== Homo sapiens NXF1 – Nuclear RNA export factor 1 (entries 1 to 264 of 794) ==

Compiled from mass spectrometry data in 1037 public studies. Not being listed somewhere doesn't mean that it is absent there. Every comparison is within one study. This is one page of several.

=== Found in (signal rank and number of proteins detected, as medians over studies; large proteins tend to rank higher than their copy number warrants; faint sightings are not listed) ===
Merkel cell carcinoma xenograft tumor (Homo sapiens with Mus musculus) [#540 of 11000 (1 study)]
brain organoids (Homo sapiens with Oropouche virus) [#520 of 5200 (1 study)]
TIG-3 cells [#600 of 6700 (1 study)]
D283 Med cells [#740 of 9600 (1 study)]
MD55A3 cells [#740 of 7700 (1 study)]
OVCAR-8 cells [#680 of 6300 (2 studies, 75 to 1300)]
acute myeloid leukemia cells [#630 of 4300 (1 study)]
bone marrow mesenchymal stem cells [#760 of 5500 (2 studies, 160 to 1400)]
osteosarcoma cells [#890 of 7100 (1 study)]
cervical squamous cell carcinoma cells [#880 of 6300 (1 study)]
KYSE-270 cells [#1000 of 8300 (1 study)]
Flp-In T-REx 293 cells [#1000 of 8300 (1 study)]
MOLT-4 cells [#850 of 5600 (2 studies, 620 to 1100)]
THP-1 macrophages (Homo sapiens with Vaccinia virus) [#970 of 7200 (1 study)]
MelJuSo cells [#810 of 5000 (2 studies, 210 to 1400)]
iPSC-derived neural cells [#1100 of 8300 (1 study)]
prostate tumor orthograft (Homo sapiens with Mus musculus) [#640 of 3000 (1 study)]
LS180 cells [#1200 of 11000 (1 study)]
embryoid bodies [#1000 of 7200 (1 study)]
RH36 cells [#810 of 4300 (1 study)]
A549 cells (Homo sapiens with Simian adenovirus Y25 with Severe acute respiratory syndrome coronavirus 2) [#1000 of 6400 (1 study)]
giant cell tumor of bone cells [#1100 of 7000 (1 study)]
SiHa cells (Homo sapiens with Human papillomavirus type 16) [#800 of 3900 (1 study)]
PSN1 cells [#1200 of 8900 (1 study)]
KM12 cells [#950 of 5500 (2 studies, 750 to 1200)]
iPSC-derived neuronal cells [#1100 of 7600 (1 study)]
glioma stem cells [#1200 of 8500 (2 studies, 900 to 1600)]
SU.86.86 cells [#1200 of 7900 (1 study)]
COR-L24 cells [#1200 of 8500 (1 study)]
SK-N-BE(2) cells (Homo sapiens with Human alphaherpesvirus 3) [#1000 of 5600 (1 study)]
VM-Cub-1 cells [#660 of 2400 (1 study)]
SK-MEL-239 cells [#920 of 4700 (1 study)]
Ewing sarcoma xenograft tumors (Homo sapiens with Mus musculus) [#1000 of 5600 (1 study)]
T-ALL cells [#1200 of 7500 (1 study)]
JJN-3 cells [#1300 of 8400 (1 study)]
1321N1 cells [#1400 of 11000 (1 study)]
tumor pericytes [#1000 of 5600 (1 study)]
LNCaP AI cells [#1100 of 6700 (1 study)]
KM12L4a cells [#1000 of 5600 (1 study)]
LN-18 cells [#660 of 2300 (1 study)]
OCI-Ly1 cells [#1300 of 7900 (1 study)]
Patu-T cells [#750 of 2800 (1 study)]
fibroblasts (Homo sapiens with Murine respirovirus) [#1200 of 7300 (1 study)]
low-grade serous ovarian cancer cells [#850 of 3400 (1 study)]
TT cells [#1300 of 8100 (1 study)]
fibroblasts (Homo sapiens with Human betaherpesvirus 5) [#1200 of 6900 (1 study)]
SNU-C5 cells (Homo sapiens with Escherichia coli) [#1400 of 9100 (1 study)]
bladder cancer cell lines [#1000 of 4900 (1 study)]
1BR3-hTERT cells [#1300 of 7400 (1 study)]
LM2 cells [#1300 of 7400 (1 study)]
iPSC-derived midbrain progenitor cells [#1200 of 6700 (1 study)]
293T cells (Homo sapiens with Severe acute respiratory syndrome coronavirus 2) [#1300 of 7600 (1 study)]
lung microvascular endothelial cells [#1000 of 4600 (1 study)]
pluripotent stem cell-derived neurons [#970 of 4100 (1 study)]
RC-K8 cells [#1400 of 7800 (1 study)]
embryonic stem cells [#1300 of 7100 (6 studies, 930 to 2700)]
lymphoma cell lines [#1500 of 9100 (1 study)]
NB1 cells [#1400 of 8300 (2 studies, 1200 to 1700)]
Huh7 cells (Homo sapiens with SARS coronavirus) [#1300 of 6500 (1 study)]
HFFF-TERT fibroblasts (Homo sapiens with Human betaherpesvirus 5) [#1300 of 7000 (2 studies, 1300 to 1400)]
SNU-C5 cells [#1400 of 8000 (1 study)]
HFFF2 cells (Homo sapiens with Human betaherpesvirus 5) [#1300 of 6800 (1 study)]
143B cells [#1100 of 4500 (1 study)]
testis [#1200 of 5700 (1 study)]
NALM-6 cells [#1500 of 8100 (1 study)]
cancer cell lines [#1300 of 6900 (2 studies, 1100 to 1600)]
A549 cells (Homo sapiens with Human adenovirus C serotype 5) [#1200 of 5600 (1 study)]
CD34+ hematopoietic stem/progenitor cells [#1400 of 7000 (1 study)]
KM12C cells [#1400 of 6800 (1 study)]
RKO cells [#1200 of 5200 (9 studies, middle half 920 to 1500)]
OV231 cells [#1400 of 7200 (1 study)]
BT-549 cells [#1300 of 5900 (4 studies, 680 to 1500)]
CD4+ T cells [#1200 of 5200 (4 studies, 730 to 2700)]
fibroblasts (Homo sapiens with human cytomegalovirus) [#1400 of 6600 (1 study)]
OECM-1 cells [#1400 of 6700 (1 study)]
N/TERT-1 keratinocytes [#1400 of 6900 (1 study)]
K029A cells [#1400 of 6600 (1 study)]
A673 cells [#1300 of 5900 (2 studies, 1200 to 1400)]
medulloblastoma [#1500 of 7700 (2 studies, 1400 to 1600)]
HEK293T cells (Homo sapiens with Human immunodeficiency virus 1) [#490 of 800 (1 study)]
T24 cells [#1300 of 5700 (3 studies, 1100 to 2400)]
RPMI-8226 cells [#1400 of 6200 (2 studies, 1200 to 1500)]
293T cells [#1300 of 5400 (2 studies, 1200 to 1300)]
Flp-In 293 cells [#1500 of 7700 (1 study)]
SW480 cells [#1400 of 6700 (8 studies, middle half 1300 to 1600)]
monocytes (Homo sapiens with Zika virus) [#930 of 2800 (1 study)]
GP2d cells [#1400 of 6200 (1 study)]
TEX cells [#1400 of 6800 (1 study)]
mesangial cells [#1400 of 6800 (1 study)]
C-28/I2 cells [#1100 of 3800 (1 study)]
neurons [#1300 of 5800 (1 study)]
retinal pigment epithelium [#1500 of 7100 (1 study)]
A375 cells [#1400 of 6000 (13 studies, middle half 1200 to 1800)]
MIA PaCa-2 cells [#1400 of 6100 (9 studies, middle half 1200 to 1900)]
peripheral blood leukemia cells [#1300 of 5600 (3 studies, 1200 to 1500)]
A431 cells [#1600 of 7900 (3 studies, 1500 to 2400)]
colorectal cancer organoids [#1400 of 6200 (3 studies, 1300 to 3400)]
medulloblastoma tumor [#1600 of 8300 (1 study)]
SCC13 cells [#1200 of 4400 (1 study)]
trophectoderm-like cells [#1700 of 8600 (1 study)]
pancreatic cancer cells [#1400 of 6300 (3 studies, 980 to 2600)]
stem cell-derived cerebral organoids [#1400 of 5600 (1 study)]
neuroblastoma cells [#1100 of 3800 (1 study)]
KBM-7 cells [#1600 of 7500 (1 study)]
neural stem cells [#1700 of 8400 (2 studies)]
U1 cells (Homo sapiens with Human immunodeficiency virus 1) [#1500 of 6400 (1 study)]
451Lu cells [#1200 of 4000 (1 study)]
HaCaT cells (Homo sapiens with Human alphaherpesvirus 1) [#1400 of 5800 (1 study)]
HPB-ALL cells [#1100 of 3200 (1 study)]
fibroblasts [#1500 of 6800 (5 studies, 1200 to 3000)]
HEK293T cells (Homo sapiens with Human immunodeficiency virus 2) [#530 of 820 (1 study)]
tumor [#1500 of 6200 (1 study)]
HFFF-TERT fibroblasts [#1600 of 6900 (2 studies, 1300 to 1800)]
WaGa cells (Homo sapiens with Merkel cell polyomavirus) [#1200 of 4200 (1 study)]
double-positive cells [#1400 of 5800 (1 study)]
HLE-B3 cells [#1300 of 4600 (1 study)]
JeKo-1 cells [#1400 of 5500 (1 study)]
KM12SM cells [#1600 of 6700 (1 study)]
peripheral blood AML blasts [#1400 of 5500 (1 study)]
NCI-H929 cells [#1800 of 8500 (1 study)]
Hs 578T cells [#1400 of 5600 (2 studies, 960 to 1900)]
MCF7-TR cells [#1100 of 3100 (1 study)]
HFFF-TERT fibroblasts (Homo sapiens with Vaccinia virus) [#1600 of 6900 (2 studies, 1400 to 1800)]
ovarian clear cell carcinoma cells [#1500 of 6100 (1 study)]
mobilized peripheral blood CD34+ cells [#1700 of 8300 (1 study)]
neural progenitor cells [#1600 of 7300 (3 studies, 1000 to 2000)]
pericytes (Homo sapiens with Severe acute respiratory syndrome coronavirus 2) [#1600 of 6500 (1 study)]
LS1034 cells [#1700 of 7900 (1 study)]
osteoblasts [#1600 of 7100 (1 study)]
RD cells [#1700 of 7700 (2 studies, 960 to 2400)]
HAP1 cells [#1600 of 7000 (12 studies, middle half 1400 to 1900)]
HMC3 cells [#1700 of 8100 (2 studies, 1400 to 2100)]
MCF7 and T47D cells [#1700 of 7400 (1 study)]
B-ALL cells [#830 of 1800 (1 study)]
cultured breast cell line [#1600 of 6900 (1 study)]
SW480 and SW620 cells [#1200 of 3700 (1 study)]
SEM cells [#1800 of 8100 (1 study)]
iPSC-derived endothelial cells [#1600 of 6700 (1 study)]
SK-N-BE(2) cells [#1600 of 6600 (2 studies, 1100 to 2100)]
glioblastoma cells [#1600 of 6400 (5 studies, 1100 to 4400)]
telencephalic organoids [#1500 of 5900 (1 study)]
HBLAK cells [#980 of 2400 (1 study)]
HFFF-TERT fibroblasts (Homo sapiens with human cytomegalovirus) [#1500 of 5800 (1 study)]
A549 cells (Homo sapiens with Influenza A virus) [#1700 of 7100 (4 studies, 1400 to 2300)]
renal proximal tubular epithelial cells [#1700 of 7500 (1 study)]
leukemic stem/progenitor cells [#1800 of 7800 (1 study)]
pancreatic duct-like organoids [#1500 of 5200 (2 studies, 1300 to 1600)]
luminal progenitor cells [#1500 of 5800 (1 study)]
renal proximal tubular epithelial cells (Homo sapiens with BK polyomavirus) [#1800 of 7500 (1 study)]
proximal tubular epithelial cells [#1600 of 6400 (1 study)]
pericytes (Homo sapiens with Human immunodeficiency virus 1 with Severe acute respiratory syndrome coronavirus 2) [#1600 of 6500 (1 study)]
iPSC-derived cardiac cells [#1700 of 6800 (1 study)]
HPAC cells [#1600 of 6100 (1 study)]
skeletal muscle fibers [#1200 of 3200 (1 study)]
LP-1 cells [#1800 of 8100 (1 study)]
AML blasts [#1600 of 5800 (2 studies, 1500 to 1600)]
Calu-3 cells (Homo sapiens with Severe acute respiratory syndrome coronavirus 2) [#1800 of 7400 (3 studies, 1700 to 1900)]
pancreas [#1600 of 6300 (2 studies, 420 to 2800)]
triple-negative breast cancer cells [#980 of 2300 (1 study)]
KG-1a cells [#1600 of 6000 (1 study)]
mesenchymal stem cells [#1700 of 6900 (2 studies, 1300 to 2200)]
cultured cancer cells [#1900 of 8300 (1 study)]
Calu-3 cells [#1800 of 7400 (2 studies, 1600 to 1900)]
PEO1 cells [#1600 of 6300 (1 study)]
SK-MEL-28 cells [#1700 of 7000 (2 studies, 1400 to 2000)]
Huh7 cells (Homo sapiens with Severe acute respiratory syndrome coronavirus 2) [#1600 of 5900 (2 studies, 1300 to 1800)]
LM3 cells [#1500 of 5300 (1 study)]
induced pluripotent stem cells [#1800 of 7300 (18 studies, middle half 1400 to 2100)]
HaCaT cells [#1600 of 5800 (5 studies, 1400 to 2300)]
T-REx-293 cells [#1800 of 7100 (2 studies, 1400 to 2100)]
bone marrow [#1300 of 3800 (2 studies, 270 to 2300)]
iPSC-derived podocytes [#1200 of 3400 (1 study)]
22Rv1 cells [#1500 of 5100 (8 studies, middle half 1100 to 2000)]
lentoid bodies [#2000 of 8700 (1 study)]
LNCaP cells [#1600 of 6000 (7 studies, 630 to 2500)]
H4 cells [#1500 of 5100 (1 study)]
NCI-H660 cells [#2100 of 9500 (1 study)]
UM-UC-3 cells [#1400 of 4100 (2 studies, 1100 to 1600)]
gingival epithelial cells [#710 of 1100 (1 study)]
EA.hy926 cells [#1900 of 7900 (2 studies, 1300 to 2500)]
MCF-7 cells [#1600 of 5400 (25 studies, middle half 1400 to 1800)]
Panc-1 cells [#1700 of 6600 (5 studies, 1600 to 2500)]
EGI-1 cells [#1600 of 5800 (1 study)]
BJ-5ta cells [#1700 of 6400 (1 study)]
kidney organoids [#1400 of 4200 (1 study)]
SF188 cells [#1100 of 2800 (1 study)]
SK-MEL-147 cells [#1900 of 8000 (1 study)]
CD3+ T cells [#1200 of 3100 (1 study)]
prostate cancer cells [#2000 of 8400 (2 studies, 1900 to 2000)]
gastric cancer cell lines [#1900 of 7500 (1 study)]
head and neck squamous cell carcinoma tumor [#2100 of 9200 (1 study)]
P12-ICHIKAWA cells [#1200 of 3300 (1 study)]
heart [#1100 of 2800 (1 study)]
SKOV3-IP1 cells [#1700 of 6300 (1 study)]
CCRF-CEM cells [#1300 of 3600 (1 study)]
Caco-2 cells [#1600 of 5200 (5 studies, 1000 to 2300)]
A375R cells [#1600 of 5600 (1 study)]
SaOS-2 cells [#1800 of 7000 (1 study)]
hESC-derived organoids [#1800 of 7200 (1 study)]
RS4;11 cells [#1700 of 5800 (1 study)]
iPSC-derived dopaminergic neurons [#2000 of 8800 (1 study)]
PEER cells [#1300 of 3400 (1 study)]
SW620 cells [#1800 of 6500 (5 studies, 1200 to 2000)]
THP-1 cells [#1500 of 4800 (17 studies, middle half 1200 to 1800)]
VCaP cells [#1700 of 6300 (2 studies, 1600 to 1900)]
SD-1 cells [#1700 of 5700 (1 study)]
HD-MB03 cells [#1500 of 4300 (2 studies, 1000 to 1900)]
Ramos cells [#1500 of 4500 (5 studies, 1100 to 4300)]
PNT1A cells [#1600 of 5300 (1 study)]
HCT116 cells [#1600 of 5400 (32 studies, middle half 1400 to 2100)]
endothelial cells [#1500 of 4300 (1 study)]
OMM2.3 cells [#1300 of 3300 (1 study)]
HSC-6 cells [#1300 of 3200 (1 study)]
pluripotent stem cells [#1700 of 5600 (1 study)]
DKFZ-BT66 cells [#1700 of 5700 (1 study)]
HEL92.1.7 cells [#1700 of 5800 (1 study)]
HUVEC-CS cells [#1700 of 5900 (1 study)]
iPS cells [#1400 of 3800 (4 studies, 1300 to 2500)]
dermal microvascular endothelial cells [#1800 of 6700 (2 studies, 1300 to 2400)]
SUP-T1 cells [#1300 of 3100 (1 study)]
foreskin fibroblasts [#1900 of 7200 (1 study)]
adipose-derived stem cells [#1200 of 3100 (1 study)]
MOLT-16 cells [#1300 of 3400 (1 study)]
HUVEC [#1800 of 6500 (5 studies, 1700 to 2600)]
glioblastoma stem cells [#1200 of 2900 (2 studies, 1100 to 1400)]
VL-17A cells [#1800 of 6100 (1 study)]
pericytes [#1800 of 6500 (1 study)]
MEL202 R625G-DEG cells [#2000 of 7900 (1 study)]
Hep3B2.1-7 cells [#1800 of 6600 (1 study)]
OPM-2 cells [#2100 of 8100 (1 study)]
MDA-MB-468 cells [#1800 of 6200 (4 studies, 1300 to 2500)]
HEK293T cells [#1700 of 5600 (40 studies, middle half 1200 to 1900)]
Huh7 cells [#2000 of 7400 (9 studies, middle half 1400 to 2200)]
CD4+CCR6+ T cells [#1600 of 5000 (1 study)]
BLM cells [#2000 of 7700 (1 study)]
HCCLM3 cells [#1800 of 5800 (1 study)]
PLB-985 cells [#1800 of 5900 (1 study)]
H9 embryonic stem cells [#1600 of 4600 (1 study)]
A2780 cells [#2000 of 7300 (3 studies, 1200 to 2000)]
KG-1 cells [#1800 of 6000 (1 study)]
LUHMES cells [#1600 of 4700 (2 studies, 1500 to 1600)]
UT-7 cells [#1800 of 5900 (1 study)]
MDA-MB-231 cells [#1600 of 4700 (34 studies, middle half 1300 to 1800)]
SH-SY5Y cells [#2000 of 7300 (14 studies, middle half 1500 to 2200)]
iPSC-derived cardiomyocytes [#1800 of 6200 (5 studies, 1200 to 3600)]
AC16 cells (Homo sapiens with Severe acute respiratory syndrome coronavirus 2) [#1500 of 4400 (1 study)]
AML cells [#1800 of 5800 (4 studies, 640 to 2800)]
HEK293 cells [#1800 of 6000 (45 studies, middle half 1400 to 2100)]
OCI-AML5 cells [#1800 of 5900 (1 study)]
induced neurons [#1800 of 5900 (5 studies, 1000 to 2100)]
LOUCY cells [#1400 of 3600 (1 study)]
SKM-1 cells [#1800 of 6000 (1 study)]
liver sinusoidal endothelial cells [#1900 of 6800 (1 study)]
T47D cells [#1700 of 5200 (6 studies, 700 to 2700)]
SNU-423 cells [#1900 of 6600 (1 study)]
SW1990 cells [#2000 of 7000 (1 study)]
HL-60 cells [#1800 of 5500 (4 studies, 1000 to 2400)]
U2OS cells [#1600 of 4800 (20 studies, middle half 1000 to 2000)]
bone marrow stromal stem cells [#1400 of 3700 (1 study)]
MFM223 and MDA-MB-231 cells [#2000 of 6900 (1 study)]
urothelial cells (Homo sapiens with BK polyomavirus) [#2100 of 7500 (1 study)]
HSB-2 cells [#1400 of 3300 (1 study)]
A549-ACE2 cells [#1800 of 5700 (3 studies, 1300 to 2800)]
myospheres [#1200 of 2500 (1 study)]